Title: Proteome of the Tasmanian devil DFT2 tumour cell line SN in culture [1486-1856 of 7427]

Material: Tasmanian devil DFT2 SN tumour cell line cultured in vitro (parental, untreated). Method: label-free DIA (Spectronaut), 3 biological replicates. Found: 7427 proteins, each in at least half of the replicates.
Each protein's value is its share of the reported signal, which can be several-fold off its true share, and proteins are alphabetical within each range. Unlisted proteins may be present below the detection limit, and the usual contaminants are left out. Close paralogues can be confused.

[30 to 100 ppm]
* A0A7N4P4A0 (14 kDa phosphohistidine phosphatase)
* A0A7N4PU74 (PWI domain-containing protein)
* A0A7N4PW58 (Enoyl-CoA hydratase 1)
* A0A7N4PZ74 (Collagen type XXVIII alpha 1 chain)
* AAAS (Aladin WD repeat nucleoporin)
* AACS (Acetoacetyl-CoA synthetase)
* AAK1 (AP2 associated kinase 1)
* AARSD1 (Alanyl-tRNA synthetase domain containing 1)
* ABI1 (Abl interactor 1)
* ACACA (Acetyl-CoA carboxylase 1)
* ACAD11 (Acyl-CoA dehydrogenase family member 11)
* ACADL (Long-chain specific acyl-CoA dehydrogenase, mitochondrial)
* ACSL1 (Long-chain-fatty-acid--CoA ligase)
* AHSA1 (Activator of HSP90 ATPase activity 1)
* AKAP6 (A-kinase anchoring protein 6)
* AMACR (Alpha-methylacyl-CoA racemase)
* AP2S1 (AP-2 complex subunit sigma)
* AP3D1 (Adaptor related protein complex 3 subunit delta 1)
* APOO (MICOS complex subunit)
* ARF6 (ADP-ribosylation factor 6)
* ARFIP1 (ADP ribosylation factor interacting protein 1)
* ARHGEF2 (Rho guanine nucleotide exchange factor 2)
* ARID2 (AT-rich interaction domain 2)
* ARL14EP (ADP ribosylation factor like GTPase 14 effector protein)
* ARL2 (ADP-ribosylation factor-like protein 2)
* ARPC5L (Actin-related protein 2/3 complex subunit 5)
* ATAD3A (ATPase family AAA domain containing 3A)
* ATF1 (Activating transcription factor 1)
* ATG3 (Ubiquitin-like-conjugating enzyme ATG3)
* ATG4B (Cysteine protease)
* ATP13A1 (Endoplasmic reticulum transmembrane helix translocase)
* ATP5ME (ATP synthase subunit e, mitochondrial)
* ATP6V1C1 (V-type proton ATPase subunit C)
* ATP6V1F (V-type proton ATPase subunit F)
* AUP1 (Lipid droplet-regulating VLDL assembly factor AUP1)
* BIN1 (Bridging integrator 1)
* BTF3 (Transcription factor BTF3)
* BYSL (Bystin like)
* C11orf54 (Chromosome 11 open reading frame 54)
* C1orf131 (Chromosome 1 open reading frame 131)
* C2H20orf27 (Adipose-secreted signaling protein)
* CAPZA2 (F-actin-capping protein subunit alpha)
* CARHSP1 (Calcium regulated heat stable protein 1)
* CARM1 (Histone-arginine methyltransferase CARM1)
* CBX1 (Chromobox 1)
* CBX5 (Chromobox 5)
* CCDC124 (Coiled-coil domain containing 124)
* CD200 (CD200 molecule)
* CD58 (Ig-like domain-containing protein)
* CDK1 (Cyclin dependent kinase 1)
* CDK4 (Cyclin dependent kinase 4)
* CDK5RAP3 (CDK5 regulatory subunit associated protein 3)
* CDKN2AIP (CDKN2A interacting protein)
* CERS2 (Ceramide synthase 2)
* CHCHD2 (CHCH domain-containing protein)
* CHERP (Calcium homeostasis endoplasmic reticulum protein)
* CHID1 (GH18 domain-containing protein)
* CHMP2A (Charged multivesicular body protein 2A)
* CHMP5 (Charged multivesicular body protein 5)
* CHP1 (Calcineurin like EF-hand protein 1)
* CLASP1 (Cytoplasmic linker associated protein 1)
* CMAS (N-acylneuraminate cytidylyltransferase)
* CMBL (Carboxymethylenebutenolidase homolog)
* CNN2 (Calponin)
* COMTD1 (Catechol-O-methyltransferase domain containing 1)
* COPS8 (COP9 signalosome complex subunit 8)
* CORO2B (Coronin)
* CPD (Carboxypeptidase D)
* CPSF1 (Cleavage and polyadenylation specific factor 1)
* CPSF3 (Cleavage and polyadenylation specific factor 3)
* CRTAP (Cartilage associated protein)
* CSNK1A1 (Protein kinase domain-containing protein)
* CSNK2A2 (Casein kinase 2 alpha 2)
* CSTF2 (Cleavage stimulation factor subunit 2)
* CTBP2 (C-terminal binding protein 2)
* CTH (Cystathionine gamma-lyase)
* CTNNB1 (Catenin beta 1)
* CUL3 (Cullin 3)
* CUL5 (Cullin 5)
* CYTB (Cytochrome b)
* DDX24 (ATP-dependent RNA helicase)
* DDX43 (RNA helicase)
* DDX46 (ATP-dependent RNA helicase)
* DDX50 (RNA helicase)
* DECR1 (2,4-dienoyl-CoA reductase 1)
* DERPC (DERPC proline and glycine rich nuclear protein)
* DHFR (Dihydrofolate reductase)
* DHX29 (ATP-dependent RNA helicase DHX29)
* DHX8 (RNA helicase)
* DKC1 (Uncharacterized protein)
* DLG1 (Discs large MAGUK scaffold protein 1)
* DNAJB1 (DnaJ heat shock protein family (Hsp40) member B1)
* DRG2 (Developmentally regulated GTP binding protein 2)
* DST (SH3 domain-containing protein)
* EBNA1BP2 (EBNA1 binding protein 2)
* ECPAS (Ecm29 proteasome adaptor and scaffold)
* EEA1 (Early endosome antigen 1)
* EEF1E1 (Eukaryotic translation elongation factor 1 epsilon 1)
* EIF2B3 (Eukaryotic translation initiation factor 2B subunit gamma)
* EIF2B5 (eIF-2B GDP-GTP exchange factor subunit epsilon)
* EMC4 (ER membrane protein complex subunit 4)
* EMC6 (ER membrane protein complex subunit 6)
* EMC7 (ER membrane protein complex subunit 7)
* EPB41L3 (Erythrocyte membrane protein band 4.1 like 3)
* EPS15L1 (Epidermal growth factor receptor pathway substrate 15 like 1)
* EXOSC2 (Ribosomal RNA-processing protein 4)
* EXOSC6 (Exosome component 6)
* FCHO1 (F-BAR domain only protein 1)
* FIP1L1 (Pre-mRNA 3'-end-processing factor FIP1)
* FKBP15 (peptidylprolyl isomerase)
* FXR2 (FMR1 autosomal homolog 2)
* G3VJB0 (Sushi domain-containing protein)
* G3W050 (PX domain-containing protein)
* GET4 (Guided entry of tail-anchored proteins factor 4)
* GLIPR2 (SCP domain-containing protein)
* GLYR1 (Cytokine-like nuclear factor N-PAC)
* GMFB (Glia maturation factor)
* GNAS (GNAS complex locus)
* GNL2 (Nucleolar GTP-binding protein 2)
* GNL3 (G domain-containing protein)
* GNPNAT1 (Glucosamine 6-phosphate N-acetyltransferase)
* GORASP1 (PDZ GRASP-type domain-containing protein)
* GOSR2 (Golgi SNAP receptor complex member 2)
* GPAA1 (Glycosylphosphatidylinositol anchor attachment 1)
* GPD1L (Glycerol-3-phosphate dehydrogenase)
* GPD2 (Glycerol-3-phosphate dehydrogenase)
* GRB2 (Growth factor receptor bound protein 2)
* GRHPR (Glyoxylate and hydroxypyruvate reductase)
* GRPEL1 (GrpE protein homolog)
* GSTT2B (glutathione transferase)
* GTF2B (Transcription initiation factor IIB)
* GUK1 (guanylate kinase)
* HDAC2 (Histone deacetylase 2)
* HDHD2 (Haloacid dehalogenase like hydrolase domain containing 2)
* HECTD4 (HECT domain E3 ubiquitin protein ligase 4)
* HEXB (Beta-hexosaminidase)
* HGS (Hepatocyte growth factor-regulated tyrosine kinase substrate)
* HIBCH (3-hydroxyisobutyryl-CoA hydrolase)
* HINT1 (HIT domain-containing protein)
* HMOX2 (heme oxygenase (biliverdin-producing))
* HNRNPUL1 (Heterogeneous nuclear ribonucleoprotein U like 1)
* HOOK3 (Hook microtubule tethering protein 3)
* HPF1 (Histone PARylation factor 1)
* HRAS (HRas proto-oncogene, GTPase)
* HTRA2 (HtrA serine peptidase 2)
* IARS2 (isoleucine--tRNA ligase)
* IDH3B (Isocitrate dehydrogenase)
* IK (IK cytokine)
* INTS3 (Integrator complex subunit 3)
* IQGAP3 (IQ motif containing GTPase activating protein 3)
* IST1 (IST1 homolog)
* ITGA5 (Integrin subunit alpha 5)
* ITPR3 (Inositol 1,4,5-trisphosphate receptor)
* KIF2A (Kinesin-like protein)
* KLC1 (Kinesin light chain)
* KPNA3 (Importin subunit alpha)
* KTN1 (Kinectin 1)
* LAMTOR2 (Late endosomal/lysosomal adaptor, MAPK and MTOR activator 2)
* LIMS1 (LIM and senescent cell antigen-like-containing domain protein)
* LOC100915208 (Cystatin domain-containing protein)
* LOC100917402 (Phosphatidylinositol transfer protein beta)
* LOC100919222 (Aldehyde dehydrogenase domain-containing protein)
* LOC100919463 (Protein kinase domain-containing protein)
* LOC100919759 (Alpha-L-fucosidase)
* LOC100923253 (GB1/RHD3-type G domain-containing protein)
* LOC100925261 (Transferrin-like domain-containing protein)
* LOC100928760 (ribose-phosphate diphosphokinase)
* LOC100930529 (Serine and arginine rich splicing factor 7)
* LOC105749401 (Ubiquitin-like protein 5)
* LRRC47 (Leucine rich repeat containing 47)
* LSM2 (U6 snRNA-associated Sm-like protein LSm2)
* LSM6 (LSM6 homolog, U6 small nuclear RNA and mRNA degradation associated)
* LSM8 (U6 snRNA-associated Sm-like protein LSm8)
* LUC7L (LUC7 like)
* M6PR (Mannose-6-phosphate receptor, cation dependent)
* MACF1 (Microtubule actin crosslinking factor 1)
* MAN2A1 (Alpha-mannosidase)
* MAN2B1 (Alpha-mannosidase)
* MAP2K4 (Mitogen-activated protein kinase kinase 4)
* MAP4K4 (Mitogen-activated protein kinase kinase kinase kinase 4)
* MAP7D3 (MAP7 domain containing 3)
* MIEN1 (Migration and invasion enhancer 1)
* MLEC (Malectin)
* MMS19 (MMS19 nucleotide excision repair protein)
* MMUT (Methylmalonyl-CoA mutase, mitochondrial)
* MRE11 (Double-strand break repair protein)
* MRPL17 (Large ribosomal subunit protein bL17m)
* MRPL37 (Mitochondrial ribosomal protein L37)
* MRPL39 (TGS domain-containing protein)
* MRPL52 (Large ribosomal subunit protein mL52)
* MRPL9 (Large ribosomal subunit protein bL9m)
* MRPS23 (Mitochondrial ribosomal protein S23)
* MRPS34 (Mitochondrial ribosomal protein S34)
* MTPN (Myotrophin)
* MTREX (Mtr4 exosome RNA helicase)
* MYG1 (MYG1 exonuclease)
* MYH10 (Myosin heavy chain 10)
* MYO1C (Myosin IC)
* MYO9B (Myosin IXB)
* NAA25 (N-alpha-acetyltransferase 25, NatB auxiliary subunit)
* NAA50 (N-alpha-acetyltransferase 50, NatE catalytic subunit)
* NAE1 (NEDD8-activating enzyme E1 regulatory subunit)
* NAT10 (RNA cytidine acetyltransferase)
* NCAPD2 (Condensin complex subunit 1)
* NCBP1 (Nuclear cap binding protein subunit 1)
* NCDN (Neurochondrin)
* ND1 (NADH-ubiquinone oxidoreductase chain 1)
* NDRG2 (Protein NDRG2)
* NDUFA1 (NADH dehydrogenase [ubiquinone] 1 alpha subcomplex subunit 1)
* NDUFA5 (NADH dehydrogenase [ubiquinone] 1 alpha subcomplex subunit 5)
* NDUFA9 (NADH:ubiquinone oxidoreductase subunit A9)
* NFS1 (cysteine desulfurase)
* NIF3L1 (NIF3-like protein 1)
* NIFK (Nucleolar protein interacting with the FHA domain of MKI67)
* NMT2 (Glycylpeptide N-tetradecanoyltransferase)
* NOP10 (Nucleolar protein 10)
* NOP14 (NOP14 nucleolar protein)
* NOP2 (SAM-dependent MTase RsmB/NOP-type domain-containing protein)
* NPC1 (NPC intracellular cholesterol transporter 1)
* NPEPL1 (Aminopeptidase like 1)
* NPLOC4 (NPL4 homolog, ubiquitin recognition factor)
* NRIP1 (Nuclear receptor interacting protein 1)
* NTPCR (Nucleoside-triphosphatase, cancer-related)
* NUP107 (Nuclear pore complex protein)
* NUP153 (Nucleoporin 153)
* NUP160 (Nucleoporin 160)
* NUP210 (BIG2 domain-containing protein)
* NUP214 (Nucleoporin 214)
* NUP43 (Nucleoporin 43)
* NUP50 (Nucleoporin 50)
* NUP54 (Nucleoporin 54)
* OGFOD1 (Prolyl 3-hydroxylase OGFOD1)
* OPA1 (Dynamin-like 120 kDa protein, mitochondrial)
* OSBP (Oxysterol-binding protein)
* OSBPL8 (Oxysterol-binding protein)
* P3H1 (procollagen-proline 3-dioxygenase)
* PACSIN3 (Protein kinase C and casein kinase substrate in neurons 3)
* PCNP (PEST proteolytic signal-containing nuclear protein)
* PCYT1B (choline-phosphate cytidylyltransferase)
* PDE6D (Retinal rod rhodopsin-sensitive cGMP 3',5'-cyclic phosphodiesterase subunit delta)
* PDGFRA (Platelet-derived growth factor receptor alpha)
* PES1 (Pescadillo homolog)
* PEX5 (Peroxisomal targeting signal 1 receptor)
* PFDN6 (Prefoldin subunit 6)
* PGM2 (Phosphoglucomutase 2)
* PGP (Phosphoglycolate phosphatase)
* PIGT (Phosphatidylinositol glycan anchor biosynthesis class T)
* PITPNB (Phosphatidylinositol transfer protein beta)
* PLIN3 (Perilipin)
* PLPBP (Pyridoxal phosphate homeostasis protein)
* PLS1 (Plastin 1)
* PNPT1 (polyribonucleotide nucleotidyltransferase)
* POLR1C (DNA-directed RNA polymerases I and III subunit RPAC1)
* POLR2A (DNA-directed RNA polymerase subunit)
* PON2 (Paraoxonase)
* PPFIBP2 (PPFIA binding protein 2)
* PPIH (Peptidyl-prolyl cis-trans isomerase)
* PPIL1 (Peptidyl-prolyl cis-trans isomerase)
* PPP1R12A (Protein phosphatase 1 regulatory subunit)
* PPP2CB (Serine/threonine-protein phosphatase)
* PPP6C (Serine/threonine-protein phosphatase)
* PRPF38A (Pre-mRNA-splicing factor 38B)
* PRPF4 (Pre-mRNA processing factor 4)
* PRPSAP1 (Phosphoribosyl pyrophosphate synthetase associated protein 1)
* PRRC2C (BAT2 N-terminal domain-containing protein)
* PTPN9 (Protein tyrosine phosphatase non-receptor type 9)
* QARS1 (glutamine--tRNA ligase)
* RAB10 (RAB10, member RAS oncogene family)
* RAB1B (RAB1B, member RAS oncogene family)
* RAB23 (RAB23, member RAS oncogene family)
* RAB8B (RAB8B, member RAS oncogene family)
* RAD21 (RAD21 cohesin complex component)
* RANBP2 (RAN binding protein 2)
* RANBP3 (NADH dehydrogenase [ubiquinone] 1 alpha subcomplex subunit 11)
* RBM10 (RNA binding motif protein 10)
* RBM12B (RNA binding motif protein 12B)
* RBM26 (RNA binding motif protein 26)
* RBM39 (RNA binding motif protein 39)
* RBMS1 (RNA binding motif single stranded interacting protein 1)
* RBMS3 (RNA binding motif single stranded interacting protein 3)
* RDH11 (Retinol dehydrogenase 11)
* RETSAT (Amine oxidase domain-containing protein)
* RFC4 (AAA+ ATPase domain-containing protein)
* RFC5 (Replication factor C subunit 5)
* RHOT1 (Mitochondrial Rho GTPase)
* RMDN1 (Regulator of microtubule dynamics 1)
* RNASEH2A (Ribonuclease)
* RNF185 (E3 ubiquitin-protein ligase RNF)
* RPA2 (Replication protein A2)
* RPIA (ribose-5-phosphate isomerase)
* RRAS (RAS related)
* RRP1B (Ribosomal RNA processing 1B)
* S100B (Protein S100-B)
* SART1 (Spliceosome associated factor 1, recruiter of U4/U6.U5 tri-snRNP)
* SCD (Fatty acid desaturase domain-containing protein)
* SCFD1 (Sec1 family domain containing 1)
* SCRIB (Scribble planar cell polarity protein)
* SDCCAG8 (Serologically defined colon cancer antigen 8)
* SDHC (Succinate dehydrogenase cytochrome b560 subunit, mitochondrial)
* SEC62 (Translocation protein SEC62)
* SH3PXD2B (SH3 and PX domains 2B)
* SLC1A4 (Amino acid transporter)
* SLC25A20 (Solute carrier family 25 member 20)
* SLC7A6OS (Probable RNA polymerase II nuclear localization protein SLC7A6OS)
* SLTM (SAFB like transcription modulator)
* SMARCB1 (SWI/SNF related, matrix associated, actin dependent regulator of chromatin, subfamily b, member 1)
* SMARCE1 (SWI/SNF related, matrix associated, actin dependent regulator of chromatin, subfamily e, member 1)
* SMU1 (WD40 repeat-containing protein SMU1)
* SOAT1 (O-acyltransferase)
* SOD2 (Superoxide dismutase)
* SON (SON DNA and RNA binding protein)
* SORBS1 (Sorbin and SH3 domain containing 1)
* SRC (Tyrosine-protein kinase)
* SRP54 (Signal recognition particle 54 kDa protein)
* SRPRB (Signal recognition particle receptor subunit beta)
* SRRM2 (Spt5 C-terminal domain-containing protein)
* SRSF11 (Serine and arginine rich splicing factor 11)
* SSBP1 (Single-stranded DNA-binding protein, mitochondrial)
* STAG2 (Cohesin subunit SA)
* STARD5 (StAR related lipid transfer domain containing 5)
* STRN3 (Striatin 3)
* STX7 (Syntaxin 7)
* SUCLG1 (Succinate--CoA ligase)
* SUGT1 (SGT1 homolog, MIS12 kinetochore complex assembly cochaperone)
* SUN2 (Sad1 and UNC84 domain containing 2)
* SUPT4H1 (Transcription elongation factor SPT4)
* SYNE2 (Spectrin repeat containing nuclear envelope protein 2)
* THOC2 (THO complex subunit 2)
* THOC3 (THO complex 3)
* THOC6 (THO complex 6)
* THYN1 (Thymocyte nuclear protein 1)
* TIMM50 (Mitochondrial import inner membrane translocase subunit TIM50)
* TK1 (Thymidine kinase)
* TMEM33 (Transmembrane protein 33)
* TOE1 (Target of EGR1, exonuclease)
* TOMM20 (Translocase of outer mitochondrial membrane 20)
* TOR1AIP1 (Torsin 1A interacting protein 1)
* TPP2 (Tripeptidyl-peptidase 2)
* TRIM2 (RING-type E3 ubiquitin transferase)
* TSG101 (Tumor susceptibility 101)
* TSTD3 (Sulfurtransferase)
* TTC1 (Tetratricopeptide repeat domain 1)
* TUSC3 (Tumor suppressor candidate 3)
* TUT4 (RNA uridylyltransferase)
* U2SURP (U2 snRNP associated SURP domain containing)
* UBFD1 (Ubiquitin-like domain-containing protein)
* UBLCP1 (Ubiquitin-like domain-containing CTD phosphatase 1)
* UBR5 (Ubiquitin protein ligase E3 component n-recognin 5)
* UCHL5 (Ubiquitin carboxyl-terminal hydrolase)
* UFM1 (Ubiquitin-fold modifier 1)
* UPRT (Uracil phosphoribosyltransferase homolog)
* UQCC1 (Ubiquinol-cytochrome c reductase complex assembly factor 1)
* UQCR10 (Complex III subunit 9)
* UQCRQ (Cytochrome b-c1 complex subunit 8)
* VBP1 (Prefoldin subunit 3)
* VKORC1L1 (vitamin-K-epoxide reductase (warfarin-sensitive))
* VPS25 (Vacuolar protein-sorting-associated protein 25)
* VPS26A (VPS26, retromer complex component A)
* VPS26B (VPS26, retromer complex component B)
* WBP11 (WW domain binding protein 11)
* WDR43 (WD repeat domain 43)
* WDR5 (Uncharacterized protein)
* WDR91 (WD repeat-containing protein 91)
* XPNPEP3 (X-prolyl aminopeptidase 3)
* XPO7 (Exportin 7)
* XRCC5 (X-ray repair cross complementing 5)
* XRN2 (5'-3' exoribonuclease)
* YKT6 (YKT6 v-SNARE homolog)
* YTHDF3 (YTH domain-containing family protein)
* ZEB2 (Zinc finger E-box binding homeobox 2)
* ZWILCH (Protein zwilch)